mdh, Malate dehydrogenase in Citrobacter rodentium [D2TNF1]

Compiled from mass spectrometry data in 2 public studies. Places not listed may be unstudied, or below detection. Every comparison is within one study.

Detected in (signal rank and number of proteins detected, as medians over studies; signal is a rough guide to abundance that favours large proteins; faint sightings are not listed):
- colon epithelium (Mus musculus with Citrobacter rodentium): rank 2800 of 6300 (1 study)

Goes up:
- EpCAM+ colonic epithelial cells sorted from distal colon of C57BL/6 mice | wild-type C. rodentium-attached cells (6 dpi) vs uninfected | 20x (n=3)
- EpCAM+ colonic epithelial cells sorted from distal colon of C57BL/6 mice | CRM12 C. rodentium-attached cells (6 dpi) vs uninfected | 5.8x (n=3)
- EpCAM+ colonic epithelial cells sorted from distal colon of C57BL/6 mice | C. rodentium-attached vs non-attached cells, wild-type infection at 6 dpi | 11x (n=3)
- EpCAM+ colonic epithelial cells sorted from distal colon of C57BL/6 mice | C. rodentium-attached vs non-attached cells, CRM12 infection at 6 dpi | 3.8x (n=3)